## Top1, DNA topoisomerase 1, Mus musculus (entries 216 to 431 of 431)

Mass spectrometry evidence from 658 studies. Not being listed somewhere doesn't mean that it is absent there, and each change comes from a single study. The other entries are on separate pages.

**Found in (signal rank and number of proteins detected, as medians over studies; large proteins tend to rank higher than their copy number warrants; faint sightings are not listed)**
* skin  #1100 of 2700 (3 studies, 1100 to 1400)
* primary hepatocytes  #1500 of 4900 (2 studies, 1300 to 1600)
* hippocampal neurons  #1800 of 7300 (2 studies, 1700 to 1900)
* Hoxb8-derived macrophages  #1500 of 5100 (2 studies, 1300 to 1800)
* stomach  #1900 of 7700 (3 studies, 1200 to 2600)
* testis  #1600 of 5500 (8 studies, middle half 1000 to 1800)
* kidney  #1700 of 5800 (18 studies, middle half 1000 to 2400)
* 3T3-L1 adipocytes  #1200 of 3000 (1 study)
* dorsal root ganglion  #2100 of 8800 (2 studies, 2000 to 2100)
* lens  #1200 of 3100 (2 studies, 1200 to 1300)
* cortico-hippocampal neurons  #1400 of 4000 (1 study)
* colon absorptive progenitor cells  #910 of 1600 (1 study)
* pericytes  #1600 of 5000 (1 study)
* nucleus pulposus  #1500 of 4300 (1 study)
* intestine  #1800 of 6000 (4 studies, 450 to 2300)
* skin fibroblasts  #1700 of 5400 (1 study)
* mixed forebrain culture  #1300 of 3300 (1 study)
* lymph node fibroblastic reticular cells  #1200 of 2800 (1 study)
* pancreatic cancer cells  #2000 of 7100 (1 study)
* 2-cell embryo  #1100 of 2200 (1 study)
* tendon  #1300 of 3000 (2 studies, 480 to 2100)
* prefrontal cortex  #1800 of 5600 (4 studies, 1200 to 2300)
* calvarial osteoblasts  #1600 of 4800 (1 study)
* reprogrammed hepatocytes  #1500 of 3800 (1 study)
* liver  #1700 of 5200 (73 studies, middle half 1400 to 1900)
* granulosa cells  #1400 of 3200 (1 study)
* colon enterocytes  #930 of 1500 (1 study)
* kidney tubules  #1900 of 6100 (2 studies, 1400 to 2400)
* kidney medullary cells  #1600 of 4200 (1 study)
* MPC3 cells  #1200 of 2500 (1 study)
* pancreas  #2100 of 7400 (2 studies, 1800 to 2500)
* embryo  #1800 of 5400 (2 studies, 300 to 3400)
* cardiac endothelial cells  #1200 of 2100 (1 study)
* TtT/GF cells  #1100 of 2000 (1 study)
* cerebral microvessels  #1200 of 2300 (1 study)
* olfactory bulb  #1900 of 5200 (2 studies, 1800 to 1900)
* RAW264.7 cells (Mus musculus with Streptococcus suis)  #1400 of 2800 (1 study)
* NCU10K cells  #1600 of 3600 (1 study)
* gonadal adipose tissue  #2100 of 6400 (1 study)
* thalamus  #2500 of 8800 (1 study)
* colonic mucus  #1100 of 1500 (1 study)
* back skin dermis  #1200 of 1900 (1 study)
* midbrain  #2000 of 5100 (1 study)
* sciatic nerve  #2300 of 6700 (4 studies, 2100 to 2800)
* brain  #2100 of 5800 (30 studies, middle half 1300 to 2600)
* Purkinje cells  #1500 of 2600 (1 study)
* heart left ventricle  #2000 of 5100 (2 studies, 1100 to 2900)
* late 2-cell embryo  #2200 of 5200 (2 studies, 1400 to 2900)
* skeletal muscle  #2200 of 5200 (4 studies, 940 to 2800)
* striatum  #2300 of 5700 (7 studies, 860 to 3200)
* brown adipose tissue  #2100 of 4700 (7 studies, 450 to 2700)
* subcutaneous white adipose tissue  #2500 of 6100 (3 studies, 2200 to 3300)
* subcutaneous adipose tissue  #2500 of 6200 (2 studies, 1800 to 3200)
* visceral adipose tissue  #2600 of 6300 (2 studies, 2100 to 3000)
* cerebral cortex  #2300 of 5000 (13 studies, middle half 2000 to 2600)
* heart  #2300 of 4800 (15 studies, middle half 1400 to 2700)
* circle of Willis  #2100 of 4000 (1 study)
* epididymal white adipose tissue  #2600 of 6200 (3 studies, 1000 to 3900)
* cultured hippocampal neurons  #2200 of 4400 (1 study)
* activated T cells  #1600 of 2300 (1 study)
* hippocampus  #2600 of 5800 (17 studies, middle half 2100 to 2900)
* sublingual gland  #2100 of 3900 (1 study)
* left ventricle  #2400 of 4800 (5 studies, 1000 to 3100)
* right ventricle  #2300 of 4600 (3 studies, 1300 to 3000)
* iKras PDAC cells  #2500 of 5100 (1 study)
* frontal cortex  #2600 of 5400 (2 studies, 2300 to 2900)
* muscle-tendon junction  #2100 of 3400 (1 study)
* aorta  #2300 of 4200 (2 studies, 2200 to 2400)
* hypothalamus  #3100 of 7100 (2 studies, 3000 to 3200)
* hippocampal CA pyramidal cell layer  #2300 of 3800 (1 study)
* GT1-7 cells  #2300 of 3700 (1 study)
* brainstem  #2800 of 5000 (2 studies, 1900 to 3700)
* activated splenocytes  #2800 of 5000 (1 study)
* cortex  #2700 of 4200 (1 study)
* left atrium  #3000 of 5300 (2 studies, 2500 to 3500)
* spinal cord  #3100 of 5300 (2 studies, 1900 to 4400)
* right atrium  #3200 of 5500 (2 studies, 2700 to 3600)

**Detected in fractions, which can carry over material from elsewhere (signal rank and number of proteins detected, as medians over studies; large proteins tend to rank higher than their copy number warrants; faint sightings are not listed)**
* embryonic fibroblasts, chromatin gradient fraction 5  #9 of 570 (1 study)
* liver, pericentric heterochromatin  #48 of 2100 (1 study)
* forebrain excitatory neurons, nucleus  #52 of 2100 (1 study)
* early differentiated embryonic stem cells, chromatin  #80 of 4200 (1 study)
* embryonic fibroblasts, chromatin gradient fraction 4  #58 of 1900 (1 study)
* embryonic stem cells, mitotic chromosomes  #83 of 3100 (1 study)
* epiblast stem cells, chromatin  #94 of 4000 (1 study)
* pluripotent stem cells, chromatin  #120 of 5600 (1 study)
* embryonic stem cells, nuclear extract  #94 of 3200 (2 studies, 77 to 110)
* embryonic stem cells, chromatin  #110 of 3400 (6 studies, 73 to 130)
* brain, pericentric heterochromatin  #110 of 2800 (1 study)
* MIN6 cells, extracellular vesicles  #120 of 1100 (1 study)
* embryonic stem cells, nucleus  #270 of 4200 (3 studies, 120 to 380)
* embryonic tissues, ribosomes  #100 of 570 (1 study)
* leptotene/zygotene spermatocytes, chromatin  #170 of 1700 (1 study)
* RAW264.7 osteoclast-like cells, extracellular vesicles  #100 of 610 (1 study)
* retina outer nuclear layer, outer nuclear layer  #250 of 3200 (1 study)
* embryonic fibroblasts, chromatin gradient fraction 3  #140 of 990 (1 study)
* iKras PDAC cells, RNA-bound proteins (OOPS interface)  #230 of 2200 (1 study)
* neocortex, polysomes  #220 of 2000 (1 study)
* pachytene/diplotene/diakinesis spermatocytes, chromatin  #230 of 2000 (1 study)
* MC3T3-E1 cells, matrix vesicles  #220 of 1600 (1 study)
* C2C12 cells, nucleus  #440 of 5800 (1 study)
* cytotoxic T cells, extracellular vesicles  #240 of 1500 (1 study)
* embryonic fibroblasts, chromatin gradient fraction 2  #290 of 1900 (1 study)
* dermal microvascular endothelial cells, extracellular vesicles  #400 of 3300 (1 study)
* neocortex, 80S ribosomes  #340 of 2200 (1 study)
* macrophages, ribosomes  #270 of 1400 (1 study)
* liver, post-nuclear supernatant  #470 of 3800 (1 study)
* gonadal white adipocytes, culture medium  #690 of 6900 (1 study)
* primary hepatocytes, culture medium  #480 of 2900 (1 study)
* primary hepatocytes, insoluble fraction  #440 of 2200 (1 study)
* SCLC cells, extracellular vesicles  #460 of 2300 (1 study)
* heart left ventricle, soluble fraction  #610 of 3800 (1 study)
* inferior colliculus, synaptosome-enriched P2 fraction  #730 of 4700 (1 study)
* C2C12 cells, cytoplasm  #930 of 6900 (1 study)
* cerebral cortex, synaptoneurosomes  #1100 of 8600 (1 study)
* brown adipose tissue, mitochondria  #770 of 4300 (1 study)
* pancreas, soluble fraction  #810 of 4000 (1 study)
* T-cell blasts, exosomes  #790 of 3500 (1 study)
* brain microvessels, microvascular fragments  #1300 of 9100 (1 study)
* lung, extracellular vesicles  #850 of 3600 (1 study)
* frontal cortex, synaptosomes  #800 of 3000 (1 study)
* liver, nuclear extract  #1300 of 6500 (1 study)
* E0771 LM2 cells, plasma membrane  #910 of 3300 (1 study)
* stem cells, chromatin  #1000 of 4300 (1 study)
* spinal cord, insoluble fraction  #1100 of 3800 (1 study)
* bone marrow neutrophils, neutrophil extracellular traps  #1400 of 4600 (1 study)
* kidney, nuclear extract  #1800 of 7200 (1 study)
* bone marrow, cytoplasm  #1900 of 7300 (1 study)
* lung, nuclear extract  #2200 of 7400 (1 study)
* bone marrow, membranes  #2400 of 8500 (1 study)

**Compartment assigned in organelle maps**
* nucleolus  kidney, liver
* nucleus  liver, RAW264.7 cells

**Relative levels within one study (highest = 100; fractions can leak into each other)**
* blastocyst 100, morula 79, 8-cell embryo 67, 4-cell embryo 38, down to MII oocytes 4
* liver pericentric heterochromatin 100, brain pericentric heterochromatin 48, liver nucleus 1, brain nucleus 1
* microglia 100, BV-2 cells 90, cultured microglia 31
* small intestine 100, large intestine 66, lung 63, stomach 50, down to skeletal muscle 26
* paw skin 100, dorsal root ganglion 54, sciatic nerve 53, dorsal spinal cord 38
* fractions of neural stem cells: nucleus 100, whole 10, cytosol 7
* cerebellum 100, olfactory bulb 92, frontal cortex 62, hippocampus 57, down to tectum 49
* fractions of 4T1 cells: small extracellular vesicles 100, 2800 g pellet 25, large extracellular vesicles 19, motile vesicles 17, down to blebbisomes 12

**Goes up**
* mouse oocytes and preimplantation embryos | 8-cell embryo vs 4-cell embryo | 1.8x (n=3)
* adipocyte-derived extracellular vesicles from epididymal white adipose tissue of male C57BL/6J mice, isolated by size-exclusion chromatography | obese vs lean mice, SEC-isolated AdEVs | 6.2x (n=4)
* primary B cells from mouse lymph nodes | activated vs naive | 1.5x (n=3)
* splenic CD23+ B cells from mice, purified and stimulated in vitro | TLR9 ligand added vs none, in wild-type B cells stimulated with anti-IgM and anti-CD40 | 1.3x (n=4)
* splenic CD23+ B cells from mice, purified and stimulated in vitro | TLR9 ligand added vs none, in Rock1 knockout B cells stimulated with anti-IgM and anti-CD40 | 1.4x (n=4)
* B cells purified from lymph nodes of adult C57BL/6 mice | anti-IgM + anti-CD40 + IL-4 (40 h) vs naive | 1.5x (n=3)
* blastocysts from C57BL/6J female x PWK/PhJ male mice, cultured in vitro from 8-cell embryos vs full-grown oocytes of C57BL/6J female mice | blastocyst vs full-grown oocyte | quantified only in Blastocyst (n=2)
* primary CD4+ T cells from mice transduced with an empty vector | CD3/CD28 activation for 24 h vs non-stimulated, empty vector | 1.5x (n=4)
* primary CD4+ T cells from mice transduced with an empty vector | CD3/CD28 activation for 48 h vs non-stimulated, empty vector | 1.6x (n=4)
* activated CD8+ T cells from mice | NAE1 knockout vs wild type | 1.8x (n=4)
* decellularized extracellular matrix of colon from mice | DSS colitis day 80 vs healthy | 5.1x (n=5)
* EpCAM+ colonic epithelial cells sorted from distal colon of C57BL/6 mice | wild-type C. rodentium-attached cells (6 dpi) vs uninfected | 1.3x (n=3)
* EpCAM+ colonic epithelial cells sorted from distal colon of C57BL/6 mice | CRM12 C. rodentium-attached cells (6 dpi) vs uninfected | 1.5x (n=3)
* mouse embryonic fibroblasts and early iPSC colonies during reprogramming with Yamanaka factors | CYLD-deficient vs wild-type, day 4 of reprogramming | 1.6x (n=3)
* mouse embryonic stem cells (E14TG2a) differentiated towards epiblast-like cells | 48 h of epiblast-like cell induction vs untreated | 1.7x (n=4)
* mouse embryonic stem cells (E14TG2a) differentiated towards epiblast-like cells | 72 h of epiblast-like cell induction vs untreated | 1.9x (n=4)
* mouse E14Tg2a embryonic stem cells | serum/LIF steady state vs 2iL ground state | 1.7x (n=3)
* mouse E14Tg2a embryonic stem cells | epiblast-like stem cells (72 h) vs 2iL ground state | 1.6x (n=3)
* mouse E14Tg2a embryonic stem cells | 2iL to serum/LIF for 3 days vs 2iL | 1.7x (n=3)
* ribosome-associated proteins enriched by RAPIDASH from mouse E14 embryonic stem cells vs ribosome-containing sucrose cushion pellet from mouse E14 embryonic stem cells | RAPIDASH eluate vs sucrose cushion pellet | 1.8x (n=3)
* mouse embryonic stem cell-derived gastruloids | 96 h vs 0 h | 1.6x (n=3)
* mouse embryonic stem cell-derived gastruloids | 120 h vs 0 h | 1.7x (n=3)
* immortalized bone-marrow-derived macrophages from mice | Pam3CSK4 priming then transfected Kdo2-lipid A vs untreated | 2x (n=3)
* kidney of adult mice | unilateral ureteral obstruction vs sham operation | 4.3x (n=5)
* mouse oocytes and preimplantation embryos | late 1-cell embryo vs MII oocyte | 2.6x (n=3)
* mouse oocytes and preimplantation embryos | late 2-cell embryo vs late 1-cell embryo | 2.5x (n=3)
* mouse embryonic fibroblast (MEF) cells | osmotic stress (sucrose 450 mosm/L, 24 h) vs control medium, both mock transfected | 1.6x (n=5)
* mouse embryonic fibroblast (MEF) cells | osmotic stress (sucrose 450 mosm/L, 24 h) vs control medium, both Bpgm knockdown | 1.6x (n=5)
* allograft tumors of mouse melanoma cells grown in C57BL/6 mice | Ndufs4 knockout vs non-targeting control | 1.3x (n=4)
* primary hepatocytes isolated from liver of adult male C57BL/6NTac mice and 2D-cultured vs liver of adult male C57BL/6NTac mice | 24 h 2D culture of primary hepatocytes vs whole liver | 1.5x (n=8)
* skin of mice | skin incision vs sham | 1.7x (n=3)
* sorted male germ cells from mouse testis | zygotene vs leptotene spermatocytes | 1.9x (n=3)
* testis of six-week-old male C57 mice | NHWD870 (4 mg/kg, 3 weeks) vs untreated | 1.6x (n=3)

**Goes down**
* sorted CD45-intermediate B220-intermediate IgM-negative pro- and pre-B cell precursors from bone marrow of mice | leukemia with heterozygous mutant IL7R vs control pro/pre-B cells | 1.5x (n=3)
* brain of C57BL/6J mice | 4 weeks vs 1 week of age | 1.8x (n=9)
* cultured Kras-driven mouse cancer cells (PMXS vector control line) | interferon gamma vs untreated | 1.6x (n=3)
* ex vivo lumbar dorsal root ganglia of adult male C57BL/6 mice | SCF (1 h) vs vehicle | 4x (n=5)
* neutrophils differentiated from mouse Hoxb8 cells for 4 days vs mouse Hoxb8 cell-derived progenitors, before differentiation | day 4 neutrophils vs day 0 progenitors, control cells | 1.7x (n=3)
* mini-gut organoids grown from mouse Lgr5+ intestinal stem cells in Matrigel | differentiated enterocyte-like state (Wnt inhibition with IWP-2) vs crypt-like state (Wnt stimulation with CHIR99021) | 1.8x (n=3)
* mini-gut organoids grown in Matrigel from mouse Lgr5+ intestinal stem cells | differentiated (Wnt inhibition, IWP-2) vs crypt-like (Wnt stimulation, CHIR99021) | 1.8x (n=3)
* kidney of C57BL/6J mice | 4 weeks vs 1 week of age | 1.6x (n=10)
* quiescent primary lung fibroblasts from mice, grown to confluence in culture | 450 mOsm/l medium vs 350 mOsm/l control, both at 37 °C | 1.4x (n=2)
* quiescent primary lung fibroblasts from mice, grown to confluence in culture | 32 °C vs 37 °C, both in 350 mOsm/l medium | 1.4x (n=2)
* matrix vesicles isolated from extracellular matrix of MC3T3-E1 mouse osteoblast cultures | day 21 vs day 7 of osteogenic differentiation | 2.7x (n=3)
* mouse MH22a hepatoma cells | tirapazamine-resistant subline (kept in 5 µM tirapazamine) vs parental line | 1.4x (n=3)
* pancreatic islets of female mice | beta-cell Vps41 knockout vs floxed control | 1.6x (n=3)
* retinas of young adult C57BL/6J mice raised in the dark until P28 then in cyclic light | rd10 retinal degeneration vs wild type | 2x (n=6)

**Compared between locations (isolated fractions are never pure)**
* extracellular vesicles from mouse 4T1 breast cancer cells | MoVes vs small EVs | 3.5x lower (n=3)
* Mus musculus brain | pericentric heterochromatin vs whole nuclei, brain | 240x higher (n=3)
* Mus musculus | brain capillary fraction vs whole brain lysate | 3.6x higher (n=4)
* Mus musculus | isolated brain endothelial cells vs full brain tissue | 7.2x higher (n=4)
* Mus musculus | cerebellum vs frontal cortex | 1.5x higher (n=8)
* Mus musculus | GFP-positive interneurons vs GFP-negative cells, both from sham mice | 2.2x higher (n=6)
* Mus musculus | GFP-positive interneurons vs GFP-negative cells, both sham | 1.6x higher (n=6)
* Mus musculus | dentate gyrus granule cells vs CA pyramidal cells | 3.5x higher (n=2)
* fractions of E14 mouse embryonic stem cells | nuclear extract vs cytosolic fraction | 110x higher (n=2)
* Mus musculus | kidney vs brain | 1.3x higher (n=2)
* Mus musculus nuclear extract | kidney vs liver, ZT4 | 1.6x lower (n=3)
* Mus musculus nuclear extract | kidney vs liver, ZT7 | 1.6x lower (n=3)
* Mus musculus | liver vs brain | 1.6x higher (n=2)
* Mus musculus liver | pericentric heterochromatin vs whole nuclei, liver | 82x higher (n=3)
* Mus musculus | liver vs brain | 1.3x higher (n=2)
* Mus musculus nuclear extract | lung vs liver, ZT7 | 2.8x lower (n=3)
* mouse neural stem cells | nucleus vs whole cell input | 10x higher (n=4)
* mouse neural stem cells | nucleus vs cytosol | 13x higher (n=4)
* Mus musculus | outer nuclear layer vs photoreceptor segments, in control mice | 11x higher (n=6)
* Mus musculus T-cell blasts | TIS vs parental cell lysate | 2.9x lower (n=3)
* Mus musculus T-cell blasts | exosomes vs parental cell lysate | 1.7x lower (n=3)
* Mus musculus T-cell blasts | exosomes vs parental cell lysate | 1.6x lower (n=3)

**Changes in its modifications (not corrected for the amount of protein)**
* S10 phosphorylation (Q04750): mouse Ba/F3 pro-B cells expressing JAK2 | ruxolitinib and EPO vs EPO alone, wild-type JAK2 | 7.6x lower (n=4)
* S114 phosphorylation (Q04750): mouse 3T3-L1 adipocytes differentiated in culture | antimycin A vs untreated, both unstimulated | 1.7x lower (n=4)
* S167 phosphorylation (Q04750): mouse Ba/F3 pro-B cells expressing JAK2 | JAK2 V617F vs wild-type JAK2, both untreated | 1.5x higher (n=4)
* S167 phosphorylation (Q04750): hippocampus of adult male C57BL/6N mice | pilocarpine-induced status epilepticus vs mock treatment, both 4 h after, diazepam given to both | 5.1x higher (n=4)
* S167 phosphorylation (Q04750): hippocampus of adult male C57BL/6N mice | pilocarpine-induced status epilepticus vs mock treatment, both 24 h after, diazepam given to both | 3.4x higher (n=4)
* S396 phosphorylation (Q04750): mouse Ba/F3 pro-B cells expressing JAK2 | JAK2 V617F vs wild-type JAK2, both untreated | 1.7x lower (n=4)
* S396 phosphorylation (Q04750): mouse Ba/F3 pro-B cells expressing JAK2 | EPO vs untreated, wild-type JAK2 | 1.6x lower (n=4)
* S396 phosphorylation (Q04750): quiescent primary lung fibroblasts from mice, grown to confluence in culture | 32 °C vs 37 °C, both in 350 mOsm/l medium | 1.8x lower (n=2)